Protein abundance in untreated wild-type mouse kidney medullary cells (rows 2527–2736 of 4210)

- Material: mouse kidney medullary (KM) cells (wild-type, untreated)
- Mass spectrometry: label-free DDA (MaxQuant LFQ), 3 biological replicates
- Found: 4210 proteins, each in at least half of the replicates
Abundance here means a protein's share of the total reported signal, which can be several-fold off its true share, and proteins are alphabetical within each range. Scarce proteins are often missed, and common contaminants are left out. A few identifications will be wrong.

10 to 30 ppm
- AP2-associated protein kinase 1 (Aak1)
- Alanine--tRNA ligase, mitochondrial (Aars2)
- Alanyl-tRNA editing protein Aarsd1 (Aarsd1)
- Iron-sulfur clusters transporter ABCB7, mitochondrial (Abcb7)
- Monoacylglycerol lipase ABHD6 (Abhd6)
- Malonate--CoA ligase ACSF3, mitochondrial (Acsf3)
- Protein ELYS (Ahctf1)
- Aldo-keto reductase family 1 member C13 (Akr1c13)
- Aflatoxin B1 aldehyde reductase member 2 (Akr7a2)
- Aldehyde dehydrogenase family 16 member A1 (Aldh16a1)
- Alpha-1,3/1,6-mannosyltransferase ALG2 (Alg2)
- AP-3 complex subunit mu-1 (Ap3m1)
- Adipocyte plasma membrane-associated protein (Apmap)
- DCC-interacting protein 13-alpha (Appl1)
- Brefeldin A-inhibited guanine nucleotide-exchange protein 1 (Arfgef1)
- ADP-ribosylation factor-like protein 1 (Arl1)
- ADP-ribosylation factor-like protein 8B (Arl8b)
- Arylsulfatase B (Arsb)
- Arginyl-tRNA--protein transferase 1 (Ate1)
- Sodium/potassium-transporting ATPase subunit beta-3 (Atp1b3)
- Plasma membrane calcium-transporting ATPase 1 (Atp2b1)
- V-type proton ATPase subunit F (Atp6v1f)
- Aurora kinase A (Aurka)
- BRCA2 and CDKN1A-interacting protein (Bccip)
- Branched-chain alpha-ketoacid dehydrogenase kinase (Bckdk)
- Bcl-2-like protein 13 (Bcl2l13)
- Carbonic anhydrase 5B, mitochondrial (Ca5b)
- Calcium/calmodulin-dependent protein kinase type II subunit gamma (Camk2g)
- Calcium-regulated heat stable protein 1 (Carhsp1)
- Histone-arginine methyltransferase CARM1 (Carm1)
- Coiled-coil domain-containing protein 22 (Ccdc22)
- CD2 antigen cytoplasmic tail-binding protein 2 (Cd2bp2)
- Translation initiation factor eIF2 assembly protein (Cdc123)
- CUB domain-containing protein 1 (Cdcp1)
- Ceramide transfer protein (Cert1)
- Charged multivesicular body protein 1B1 (Chmp1b1/Chmp1b2)
- Charged multivesicular body protein 2b (Chmp2b)
- Charged multivesicular body protein 5 (Chmp5)
- Claudin-3 (Cldn3)
- Methylosome subunit pICln (Clns1a)
- CCR4-NOT transcription complex subunit 9 (Cnot9)
- COMM domain-containing protein 2 (Commd2)
- COMM domain-containing protein 3 (Commd3)
- Catechol O-methyltransferase domain-containing protein 1 (Comtd1)
- Carboxypeptidase D (Cpd)
- Tyrosine-protein kinase CSK (Csk)
- Cystatin-C (Cst3)
- CST complex subunit CTC1 (Ctc1)
- Cystathionine gamma-lyase (Cth)
- Cytochrome b5 type B (Cyb5b)
- NADH-cytochrome b5 reductase 1 (Cyb5r1)
- Lipoamide acyltransferase component of branched-chain alpha-keto acid dehydrogenase complex, mitochondrial (Dbt)
- Deoxycytidine kinase (Dck)
- Dynactin subunit 4 (Dctn4)
- DCN1-like protein 1 (Dcun1d1)
- Probable ATP-dependent RNA helicase DDX47 (Ddx47)
- ATP-dependent RNA helicase DDX50 (Ddx50)
- Probable ATP-dependent RNA helicase DDX52 (Ddx52)
- Pre-mRNA-splicing factor ATP-dependent RNA helicase DHX16 (Dhx16)
- Diablo IAP-binding mitochondrial protein (Diablo)
- DnaJ homolog subfamily C member 9 (Dnajc9)
- Developmentally-regulated GTP-binding protein 2 (Drg2)
- Dystrobrevin beta (Dtnb)
- Cytoplasmic dynein 1 light intermediate chain 2 (Dync1li2)
- Histone-lysine N-methyltransferase EHMT2 (Ehmt2)
- Echinoderm microtubule-associated protein-like 2 (Eml2)
- Epidermal growth factor receptor substrate 15 (Eps15)
- ELKS/Rab6-interacting/CAST family member 1 (Erc1)
- Envoplakin (Evpl)
- Acyl-CoA (8-3)-desaturase (Fads1)
- Fatty acid desaturase 3 (Fads3)
- Protein FAM114A2 (Fam114a2)
- FAT atypical cadherin 1 (Fat1)
- Filamin A-interacting protein 1-like (Filip1l)
- Polypeptide N-acetylgalactosaminyltransferase 3 (Galnt3)
- GIT ArfGAP 2 (Git2)
- Mannose-1-phosphate guanylyltransferase catalytic subunit beta (Gmppb)
- Guanine nucleotide-binding protein-like 1 (Gnl1)
- Golgin subfamily A member 1 (Golga1)
- Golgin subfamily A member 5 (Golga5)
- G patch domain-containing protein 4 (Gpatch4)
- Phospholipid hydroperoxide glutathione peroxidase GPX4 (Gpx4)
- Glutathione synthetase (Gss)
- General transcription factor IIE subunit 1 (Gtf2e1)
- General transcription factor 3C polypeptide 5 (Gtf3c5)
- Glycogen [starch] synthase, muscle (Gys1)
- H-2 class I histocompatibility antigen, K-B alpha chain (H2-K1)
- Haloacid dehalogenase-like hydrolase domain-containing protein 3 (Hdhd3)
- HEAT repeat-containing protein 5B (Heatr5b)
- HIRA-interacting protein 3 (Hirip3)
- Hippocalcin-like protein 1 (Hpcal1)
- Iron-sulfur cluster co-chaperone protein HscB (Hscb)
- Interferon-activable protein 205-A (Ifi205a)
- Insulin-like growth factor 1 receptor (Igf1r)
- Inhibitor of nuclear factor kappa-B kinase subunit beta (Ikbkb)
- SOSS complex subunit C (Inip)
- IQ motif containing GTPase activating protein 3 (Iqgap3)
- IST1 homolog (Ist1)
- Inositol 1,4,5-trisphosphate-gated calcium channel ITPR3 (Itpr3)
- Intersectin-2 (Itsn2)
- Histone acetyltransferase KAT7 (Kat7)
- Lysine-specific demethylase 3B (Kdm3b)
- Kinesin-like protein KIF3B (Kif3b)
- Chromosome-associated kinesin KIF4 (Kif4)
- Kelch-like protein 22 (Klhl22)
- Kinetochore-associated protein 1 (Kntc1)
- Serine beta-lactamase-like protein LACTB, mitochondrial (Lactb)
- LIM domain-containing protein 1 (Limd1)
- Lethal(2) giant larvae protein homolog 1 (Llgl1)
- Lipopolysaccharide-responsive and beige-like anchor protein (Lrba)
- Leucine-rich repeat and WD repeat-containing protein 1 (LRWD1)
- Lipolysis-stimulated lipoprotein receptor (Lsr)
- Lymphocyte antigen 75 (Ly75)
- tRNA (guanine-N(7)-)-methyltransferase (Mettl1)
- Mitochondrial genome maintenance exonuclease 1 (Mgme1)
- Large ribosomal subunit protein uL18m (Mrpl18)
- Large ribosomal subunit protein uL23m (Mrpl23)
- Large ribosomal subunit protein mL62 (Mrpl58)
- Small ribosomal subunit protein bS1m (Mrps28)
- Ribosome-recycling factor, mitochondrial (Mrrf)
- Protein misato homolog 1 (Msto1)
- NAD kinase 2, mitochondrial (Nadk2)
- Neural cell adhesion molecule 1 (Ncam1)
- BOS complex subunit NCLN (Ncln)
- Nuclear receptor corepressor 2 (Ncor2)
- Kinetochore protein NDC80 homolog (Ndc80)
- Protein NDRG3 (Ndrg3)
- Omega-amidase NIT2 (Nit2)
- NF-kappa-B-repressing factor (Nkrf)
- Nicotinamide/nicotinic acid mononucleotide adenylyltransferase 3 (Nmnat3)
- Glycylpeptide N-tetradecanoyltransferase 2 (Nmt2)
- Nardilysin (Nrdc)
- 5'(3')-deoxyribonucleotidase, cytosolic type (Nt5c)
- Opioid growth factor receptor (Ogfr)
- Origin recognition complex subunit 4 (Orc4)
- Oxidation resistance protein 1 (Oxr1)
- MLV-related proviral Env polyprotein (P10404)
- Protein PALS1 (Pals1)
- Peroxisomal N(1)-acetyl-spermine/spermidine oxidase (Paox)
- Propionyl-CoA carboxylase beta chain, mitochondrial (Pccb)
- Programmed cell death protein 2 (Pdcd2)
- PIH1 domain-containing protein 1 (Pih1d1)
- Phosphatidylinositol transfer protein alpha isoform (Pitpna)
- Serine/threonine-protein kinase PLK1 (Plk1)
- Protein O-glucosyltransferase 2 (Poglut2)
- Protein O-glucosyltransferase 3 (Poglut3)
- DNA polymerase alpha catalytic subunit (Pola1)
- RING-type E3 ubiquitin-protein ligase PPIL2 (Ppil2)
- Peptidyl-prolyl cis-trans isomerase-like 4 (Ppil4)
- Protein phosphatase PTC7 homolog (Pptc7)
- Papillary Renal Cell carcinoma (Translocation-associated) (Prcc)
- Guanine nucleotide-exchange factor SEC12 (Preb)
- Protein kinase C delta type (Prkcd)
- Ribose-phosphate pyrophosphokinase 1 (Prps1)
- Proteasome assembly chaperone 1 (Psmg1)
- Focal adhesion kinase 1 (Ptk2)
- Tyrosine-protein phosphatase non-receptor type 2 (Ptpn2)
- Ester hydrolase C11orf54 homolog (Q91V76)
- Ras-related protein Rab-8A (Rab8a)
- Rap1 GTPase-GDP dissociation stimulator 1 (Rap1gds1)
- Riboflavin kinase (Rfk)
- RNA-binding protein Ro60 (RO60)
- Regulation of nuclear pre-mRNA domain-containing protein 2 (Rprd2)
- Ribosomal protein S6 kinase alpha-3 (Rps6ka3)
- RNA polymerase-associated protein RTF1 homolog (Rtf1)
- RUN and FYVE domain-containing protein 1 (Rufy1)
- Small COPII coat GTPase SAR1B (Sar1b)
- Splicing factor, arginine/serine-rich 19 (Scaf1)
- Short coiled-coil protein (Scoc)
- Protein transport protein Sec16A (Sec16a)
- Translocation protein SEC62 (Sec62)
- Splicing factor, suppressor of white-apricot homolog (Sfswap)
- Sphingosine-1-phosphate lyase 1 (Sgpl1)
- Paired amphipathic helix protein Sin3a (Sin3a)
- Superkiller complex protein 3 (Skic3)
- Mitochondrial inner membrane m-AAA protease component paraplegin (Spg7)
- 28S rRNA (uridine-N(3))-methyltransferase (Spout1)
- SRSF protein kinase 2 (Srpk2)
- Signal recognition particle receptor subunit beta (Srprb)
- Signal transducing adapter molecule 1 (Stam)
- Synapse-associated protein 1 (Syap1)
- Translational activator of cytochrome c oxidase 1 (Taco1)
- TBC1 domain family member 15 (Tbc1d15)
- Testis-expressed protein 10 (Tex10)
- tRNA (guanine(6)-N(2))-methyltransferase THUMP3 (Thumpd3)
- Mitochondrial import inner membrane translocase subunit Tim10 B (Timm10b)
- Putative divalent cation/proton antiporter TMEM165 (Tmem165)
- Protein disulfide-isomerase TMX3 (Tmx3)
- Mitochondrial import receptor subunit TOM5 homolog (Tomm5)
- E3 ubiquitin-protein ligase TRIP12 (Trip12)
- tRNA (guanine(26)-N(2))-dimethyltransferase (Trmt1)
- tRNA (adenine(58)-N(1))-methyltransferase non-catalytic subunit TRM6 (Trmt6)
- Tetratricopeptide repeat protein 1 (Ttc1)
- Speckle targeted PIP5K1A-regulated poly(A) polymerase (Tut1)
- UDP-N-acetylhexosamine pyrophosphorylase-like protein 1 (Uap1l1)
- Ubiquitin-conjugating enzyme E2 S (Ube2s)
- Ubiquitin-conjugating enzyme E2 variant 2 (Ube2v2)
- Ubiquilin-2 (Ubqln2)
- UBX domain-containing protein 4 (Ubxn4)
- Ufm1-specific protease 2 (Ufsp2)
- Ubiquinol-cytochrome c reductase complex assembly factor 1 (Uqcc1)
- Nucleolar pre-ribosomal-associated protein 1 (Urb1)
- Ubiquitin carboxyl-terminal hydrolase 15 (Usp15)
- U3 small nucleolar RNA-associated protein 25 homolog (Utp25)
- Vacuolar protein sorting-associated protein 11 homolog (Vps11)
- WW domain-containing adapter protein with coiled-coil (Wac)
- Tryptophan--tRNA ligase, mitochondrial (Wars2)
- Actin nucleation-promoting factor WASL (Wasl)
- WD repeat-containing protein 48 (Wdr48)
- Zinc finger C3HC-type protein 1 (Zc3hc1)